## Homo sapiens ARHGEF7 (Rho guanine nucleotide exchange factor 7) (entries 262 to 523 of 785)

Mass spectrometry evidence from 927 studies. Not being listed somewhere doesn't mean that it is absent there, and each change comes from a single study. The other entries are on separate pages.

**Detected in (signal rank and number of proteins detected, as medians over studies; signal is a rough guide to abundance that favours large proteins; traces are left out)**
- HEL92.1.7 cells; #2200 of 5800 (1 study)
- subcutaneous adipose tissue; #1800 of 3900 (1 study)
- ovarian clear cell carcinoma cells; #2300 of 6100 (1 study)
- SUP-T1 cells; #1600 of 3100 (1 study)
- urinary bladder; #2000 of 4600 (1 study)
- amygdala; #1200 of 1700 (1 study)
- prostate cancer cells; #2800 of 9600 (1 study)
- hTERT RPE-1 cells; #2500 of 7100 (3 studies, 1800 to 2700)
- HL-60 cells; #2200 of 5900 (1 study)
- HUVEC; #2300 of 6300 (6 studies, 1100 to 2800)
- LNCaP cells; #2300 of 6300 (5 studies, 1400 to 2800)
- pericytes; #2300 of 6500 (1 study)
- monocyte-derived macrophages; #2200 of 5700 (7 studies, 1200 to 3500)
- SK-N-SH cells (Homo sapiens with West Nile virus); #1600 of 3200 (1 study)
- HSB-2 cells; #1700 of 3300 (1 study)
- pancreatic cancer cells; #2400 of 7000 (2 studies, 2200 to 2700)
- colon goblet cells; #2400 of 6800 (1 study)
- kidney cortex; #2300 of 6200 (1 study)
- pericytes (Homo sapiens with Human immunodeficiency virus 1 with Severe acute respiratory syndrome coronavirus 2); #2400 of 6500 (1 study)
- Ramos cells; #2200 of 5500 (4 studies, 1900 to 2500)
- blood outgrowth endothelial cells; #2700 of 8300 (1 study)
- MKN45 cells; #1500 of 2400 (1 study)
- skin fibroblasts; #1900 of 4100 (7 studies, 1200 to 2300)
- HK-2 cells; #2000 of 4600 (2 studies, 1200 to 2800)
- OCI cells; #1600 of 2900 (1 study)
- PLB-985 cells; #2300 of 5900 (1 study)
- BJ-5ta cells; #2400 of 6400 (1 study)
- lung endothelial cells; #2700 of 8500 (1 study)
- induced pluripotent stem cells; #2600 of 7700 (14 studies, middle half 2400 to 3100)
- OE33 cells; #1800 of 3700 (1 study)
- CCRF-CEM cells; #1800 of 3600 (1 study)
- dermal fibroblasts; #2300 of 5700 (8 studies, middle half 2100 to 2300)
- iPSC-derived cardiomyocyte differentiation culture; #2000 of 4400 (1 study)
- olfactory neuroepithelial cells; #1600 of 2900 (1 study)
- cervical squamous cell carcinoma cells; #2400 of 6300 (1 study)
- patient-derived glioblastoma cells; #1900 of 4100 (1 study)
- cerebral organoids; #2400 of 6500 (6 studies, 1100 to 3800)
- heart left ventricle; #2500 of 6800 (2 studies, 2100 to 2800)
- U251 cells; #2500 of 6600 (2 studies, 1600 to 3300)
- breast; #2400 of 6600 (2 studies, 2000 to 2900)
- T47D cells; #2300 of 5600 (5 studies, 1700 to 2800)
- brain endothelial cells; #2800 of 8500 (1 study)
- skeletal muscle; #1900 of 4200 (3 studies, 1600 to 2000)
- meibomian gland carcinoma cells; #1900 of 3800 (1 study)
- breast tumor; #2300 of 5800 (2 studies, 2000 to 2600)
- colorectal tumor; #2200 of 5100 (4 studies, 1800 to 2500)
- SK-MEL-239 cells; #2100 of 4700 (1 study)
- cardiac microtissue; #1800 of 3300 (1 study)
- ALL-SIL cells; #1800 of 3300 (1 study)
- OCI-AML3 cells; #2000 of 4500 (2 studies, 1400 to 2700)
- T-ALL cells; #2100 of 4800 (2 studies, 1400 to 2800)
- THP-1 macrophages (Homo sapiens with Vaccinia virus); #2600 of 7200 (1 study)
- BJ fibroblasts; #1500 of 2500 (1 study)
- SNU-C5 cells (Homo sapiens with Escherichia coli); #2900 of 9100 (1 study)
- OPM-2 cells; #2800 of 8100 (1 study)
- Panc 10.05 cells; #2300 of 5500 (1 study)
- MDA-MB-468 cells; #2500 of 6700 (3 studies, 2500 to 3500)
- THP-1 cells; #2400 of 5900 (12 studies, middle half 2400 to 2600)
- SIG-M5 cells; #2400 of 5800 (1 study)
- iPS cells; #2600 of 7100 (2 studies, 2200 to 3000)
- endometrium; #1900 of 4000 (1 study)
- chronic lymphocytic leukemia cells; #1900 of 3800 (3 studies, 970 to 2400)
- Tig120 fibroblasts; #1800 of 3500 (1 study)
- KBM-7 cells; #2700 of 7500 (1 study)
- SNU-C5 cells; #2800 of 8000 (1 study)
- HUVEC-CS cells; #2400 of 5900 (1 study)
- SCaBER cells; #2300 of 5400 (1 study)
- intestinal organoid monolayers (Homo sapiens with microbial community); #2500 of 6300 (1 study)
- embryonic stem cells; #2800 of 8100 (4 studies, 1800 to 3600)
- OCI-AML5 cells; #2400 of 5900 (1 study)
- bone marrow plasma cells; #2200 of 4900 (2 studies, 2000 to 2400)
- liver spheroids; #2400 of 5900 (1 study)
- mature monocyte-derived dendritic cells (Homo sapiens with human herpesvirus 2); #2000 of 3800 (1 study)
- granulosa cells; #2000 of 4000 (4 studies, 1500 to 2700)
- HFF-1 cells (Homo sapiens with Human betaherpesvirus 5); #2300 of 5100 (1 study)
- Flp-In 293 cells; #2800 of 7700 (1 study)
- cartilage chondrocytes; #1800 of 3100 (1 study)
- MRC-5 cells; #1900 of 3500 (1 study)
- U-87 MG cells; #2700 of 7400 (3 studies, 1900 to 3500)
- MDA-MB-231-LM2 cells; #2400 of 5600 (1 study)
- MOLM-13 cells; #2800 of 7600 (2 studies, 2100 to 3500)
- H460 cells; #2600 of 6500 (1 study)
- DU145 cells; #2500 of 6200 (2 studies, 1600 to 3500)
- HEK293T cells; #2600 of 6400 (23 studies, middle half 2300 to 3500)
- trophoblast stem cells; #2300 of 5200 (2 studies, 1900 to 2800)
- CD34+ bone marrow cells; #2100 of 4100 (1 study)
- frontal lobe; #1800 of 3000 (1 study)
- LP-1 cells; #2900 of 8100 (1 study)
- KG-1a cells; #2500 of 6000 (1 study)
- HepaRG cells; #1600 of 2400 (1 study)
- PEER cells; #1900 of 3400 (1 study)
- OCI-AML2 cells; #2500 of 6100 (1 study)
- T cells; #2300 of 5100 (3 studies, 2200 to 3200)
- U2OS cells; #2700 of 7000 (10 studies, middle half 2200 to 3500)
- macrophages; #2000 of 3900 (1 study)
- A549 cells; #2700 of 6900 (19 studies, middle half 2400 to 3500)
- skin; #2000 of 3700 (7 studies, 1500 to 3500)
- tonsil; #2300 of 5000 (1 study)
- U937 cells; #2500 of 5800 (5 studies, 2100 to 3000)
- right atrium; #2400 of 5200 (2 studies, 2100 to 2700)
- PSN1 cells; #3100 of 8900 (1 study)
- WM239A cells; #2800 of 7200 (1 study)
- LUHMES cells; #2300 of 4700 (2 studies, 2000 to 2500)
- glioblastoma cells; #2700 of 6800 (4 studies, 2000 to 3200)
- UPMD2 cells; #1900 of 3200 (1 study)
- Hep3B2.1-7 cells; #2700 of 6600 (1 study)
- UPMM3 cells; #1900 of 3200 (1 study)
- brain microvascular endothelial cells; #2300 of 4900 (5 studies, 1700 to 3100)
- organotypic epidermis; #2700 of 6700 (1 study)
- AC16 cells (Homo sapiens with Severe acute respiratory syndrome coronavirus 2); #2200 of 4400 (1 study)
- MOLT-16 cells; #1900 of 3400 (1 study)
- ACH-3P cells; #1700 of 2600 (1 study)
- THP-1 cells (Homo sapiens with Mycobacterium marinum); #1900 of 3100 (1 study)
- 1BR3-hTERT cells; #2900 of 7400 (1 study)
- LGG275 astrocytoma cells; #2500 of 5300 (1 study)
- D283 Med cells; #3300 of 9600 (1 study)
- naive pluripotent stem cells; #2200 of 4300 (1 study)
- intermediate monocytes; #2200 of 4100 (1 study)
- SCC13 cells; #2200 of 4400 (1 study)
- BLM cells; #3000 of 7700 (1 study)
- keratinocytes; #2200 of 4200 (3 studies, 2000 to 2300)
- A2780 cells; #3000 of 7600 (2 studies, 2900 to 3000)
- N/TERT keratinocytes; #2300 of 4700 (1 study)
- MFM223 and MDA-MB-231 cells; #2800 of 6900 (1 study)
- pancreatic duct-like organoids; #2400 of 5200 (2 studies, 2300 to 2600)
- colon mucosa; #2100 of 3700 (4 studies, 2000 to 2800)
- Panc-1 cells; #2900 of 7200 (4 studies, 2900 to 3500)
- HT-1080 cells; #2800 of 6600 (4 studies, 2400 to 3800)
- thyroid gland; #2200 of 4100 (2 studies, 2000 to 2300)
- MM.1S cells; #2600 of 5600 (8 studies, middle half 2200 to 2700)
- Ewing sarcoma cells; #2900 of 7300 (1 study)
- sperm; #2200 of 4000 (5 studies, 1200 to 2700)
- fibroblasts; #2800 of 6800 (5 studies, 870 to 3600)
- MEL202 R625G-DEG cells; #3100 of 7900 (1 study)
- DLD-1 cells; #2300 of 4600 (7 studies, 1400 to 2900)
- HD-MB03 cells; #2300 of 4300 (2 studies, 2200 to 2300)
- THP-1 macrophages; #2600 of 5500 (7 studies, 1900 to 2800)
- lung tumor; #2400 of 4700 (5 studies, 1600 to 2900)
- PC-3 cells; #2900 of 7200 (6 studies, 1600 to 4700)
- hepatocytes; #2500 of 5200 (1 study)
- adipocytes; #2100 of 3700 (2 studies, 2000 to 2300)
- HEK293 Flp-In cells; #3200 of 8400 (1 study)
- trophectoderm-like cells; #3200 of 8600 (1 study)
- UT-7 cells; #2700 of 5900 (1 study)
- fibroblasts (Homo sapiens with Human betaherpesvirus 5); #2900 of 6900 (1 study)
- MCF-7 cells; #2900 of 6900 (15 studies, middle half 2700 to 3400)
- NCI-H1975 cells; #3100 of 7900 (1 study)
- peripheral blood leukocytes; #2200 of 4100 (1 study)
- blood; #2000 of 3400 (1 study)
- lung microvascular endothelial cells; #2400 of 4600 (1 study)
- blood neutrophils; #2200 of 4100 (5 studies, 1800 to 2500)
- Caki-2 cells; #2000 of 3300 (1 study)
- THP-1 cells (Homo sapiens with Semliki Forest virus); #2500 of 4900 (1 study)
- WI-38 cells; #1800 of 2500 (1 study)
- KG-1 cells; #2700 of 6000 (1 study)
- limbal epithelial stem cells; #2300 of 4100 (1 study)
- microglia; #3000 of 7200 (1 study)
- motor cortex; #1900 of 3000 (1 study)
- HFF-1 cells; #2600 of 5400 (3 studies, 2300 to 2600)
- cultured breast cell line; #2900 of 6900 (1 study)
- H226 cells; #2000 of 3100 (1 study)
- HAP1 cells; #3000 of 7100 (9 studies, middle half 2400 to 3300)
- podocytes; #1900 of 2900 (1 study)
- MKL-1 cells (Homo sapiens with Merkel cell polyomavirus); #2200 of 3900 (1 study)
- alveolar type 2 epithelial cells; #1800 of 2600 (1 study)
- BeWo b30 cells; #2300 of 4000 (1 study)
- DKFZ-BT40 cells; #2700 of 5600 (1 study)
- primary hepatocytes; #2600 of 5400 (2 studies, 2200 to 3000)
- left atrium; #2600 of 5300 (1 study)
- paraganglioma; #2100 of 3500 (1 study)
- neuroblastoma cells; #2200 of 3800 (1 study)
- colon; #2400 of 4600 (4 studies, 1800 to 2900)
- stem cell-derived cardiomyocyte aggregates; #2300 of 4000 (1 study)
- LM3 cells; #2600 of 5300 (1 study)
- OMM2.5 cells; #2100 of 3400 (1 study)
- skin organoid epidermis; #3000 of 7100 (1 study)
- EOL-1 cells; #2800 of 5900 (1 study)
- cardiac fibroblasts; #2300 of 3900 (1 study)
- PeTa cells; #2200 of 3700 (1 study)
- enteroids; #2900 of 6300 (1 study)
- pancreas; #2900 of 6300 (2 studies, 2500 to 3200)
- OECM-1 cells; #3000 of 6700 (1 study)
- skin-derived mast cells; #2300 of 4100 (1 study)
- brown adipocytes; #2000 of 3100 (1 study)
- kidney organoids; #2400 of 4200 (1 study)
- A549-ACE2 cells (Homo sapiens with Severe acute respiratory syndrome coronavirus 2); #2700 of 5700 (3 studies, 1500 to 3400)
- 293T cells; #3200 of 7600 (1 study)
- KGN cells; #2300 of 4100 (3 studies, 1700 to 2900)
- brain organoids (Homo sapiens with Oropouche virus); #2600 of 5200 (1 study)
- SKOV3-IP1 cells; #2900 of 6300 (1 study)
- SNU-387 cells; #2900 of 6300 (2 studies, 2500 to 3300)
- SEM cells; #3300 of 8100 (1 study)
- 293T cells (Homo sapiens with Severe acute respiratory syndrome coronavirus 2); #3200 of 7600 (1 study)
- iPSC-derived cardiac cells; #3000 of 6800 (1 study)
- SKM-1 cells; #2800 of 6000 (1 study)
- cultured cancer cells; #3400 of 8300 (1 study)
- SNU-423 cells; #3000 of 6600 (1 study)
- myocardium; #2900 of 6000 (1 study)
- tumor pericytes; #2800 of 5600 (1 study)
- gastric cancer cell lines; #3200 of 7500 (1 study)
- left ventricle; #2600 of 5000 (3 studies, 2000 to 2600)
- heart; #2400 of 4300 (2 studies, 2300 to 2600)
- bone marrow stromal stem cells; #2200 of 3700 (1 study)
- SK-MEL-2 cells; #3300 of 8000 (1 study)
- MIA PaCa-2 cells; #2900 of 6100 (7 studies, 2100 to 4200)
- H4 cells; #2700 of 5100 (1 study)
- HepG2 cells; #3200 of 7200 (15 studies, middle half 3000 to 3500)
- anterior lens capsule; #2800 of 5500 (1 study)
- HMEC-1 cells; #2200 of 3300 (1 study)
- MelJuSo cells; #3100 of 6700 (1 study)
- DAOY cells; #2900 of 5900 (2 studies, 2600 to 3100)
- differentiated neural progenitor cells; #2900 of 5900 (1 study)
- kidney tubules; #2700 of 5000 (1 study)
- OE19 cells; #2100 of 3200 (1 study)
- T-REx-293 cells; #3200 of 7100 (2 studies, 2800 to 3600)
- Ewing sarcoma xenograft tumors (Homo sapiens with Mus musculus); #2800 of 5600 (1 study)
- AsPC-1 cells; #2800 of 5300 (2 studies, 2400 to 3100)
- A549-ACE2 cells; #2900 of 5700 (3 studies, 1700 to 3500)
- teratoma; #2200 of 3400 (1 study)
- H441 cells; #3400 of 7700 (2 studies, 3000 to 3700)
- Caco-2 cells; #2800 of 5200 (5 studies, 1700 to 3600)
- WaGa cells (Homo sapiens with Merkel cell polyomavirus); #2500 of 4200 (1 study)
- HCC1937 cells; #2400 of 4100 (1 study)
- adipose-derived stem cells; #2100 of 3100 (1 study)
- bone marrow mesenchymal progenitor cells; #2300 of 3500 (1 study)
- HFF-1 cells (Homo sapiens with Monkeypox virus); #2100 of 3000 (1 study)
- induced regulatory T cells; #2300 of 3500 (1 study)
- Huh7 cells (Homo sapiens with Severe acute respiratory syndrome coronavirus 2); #3000 of 5900 (2 studies, 2200 to 3700)
- K562 cells; #3200 of 6900 (15 studies, middle half 2800 to 3800)
- head and neck squamous cell carcinoma tumor; #3700 of 9200 (1 study)
- Kasumi-1 cells; #2600 of 4500 (3 studies, 2400 to 2800)
- A549 cells (Homo sapiens with Influenza A virus); #3300 of 7100 (4 studies, 2200 to 4300)
- MCF7 and T47D cells; #3400 of 7400 (1 study)
- intestinal epithelial cell monolayers; #2900 of 5500 (1 study)
- SK-MEL-28 cells; #4100 of 11000 (1 study)
- skull; #2800 of 5100 (1 study)
- monocytes; #2300 of 3400 (1 study)
- AC16 cells; #3200 of 6500 (2 studies, 3100 to 3200)
- esophagus; #3000 of 5900 (2 studies, 2800 to 3200)
- SK-OV-3 cells; #2600 of 4400 (2 studies, 2300 to 3000)
- 22Rv1 cells; #3200 of 6300 (4 studies, 2400 to 3500)
- BT40 cells; #2700 of 4600 (1 study)
- A431 cells; #3500 of 8000 (2 studies, 3200 to 3900)
- ovarian carcinoma; #2600 of 4400 (1 study)
- choroid plexus organoids; #3200 of 6300 (1 study)
- BE(2)-C cells; #3500 of 7400 (1 study)
- MV4-11 cells; #3300 of 6700 (5 studies, 2500 to 3600)
- Caco-2 cells (Homo sapiens with Severe acute respiratory syndrome coronavirus 2); #2900 of 5100 (4 studies, 2000 to 3500)
- myotubes; #2800 of 4800 (1 study)
- Caki-1 cells; #2300 of 3400 (1 study)
- DKFZ-BT66 cells; #3100 of 5700 (1 study)
- AMO-1 cells; #2900 of 5300 (1 study)
- iPSC-derived midbrain progenitor cells; #3300 of 6700 (1 study)
- AML blasts; #3100 of 5800 (2 studies, 2500 to 3700)
- pancreatic neuroendocrine neoplasm; #3400 of 7000 (1 study)
- iPSC-derived astrocytes; #3400 of 6800 (4 studies, 1500 to 4200)
- A375R cells; #3100 of 5600 (1 study)
- RPE1 cells; #2900 of 5100 (2 studies, 2800 to 3000)
- bladder cancer cell lines; #2900 of 4900 (1 study)
- HEK293A cells; #2700 of 4400 (1 study)
- A431/CCKBR cells; #2500 of 3500 (1 study)
- HPNE cells; #2900 of 4900 (1 study)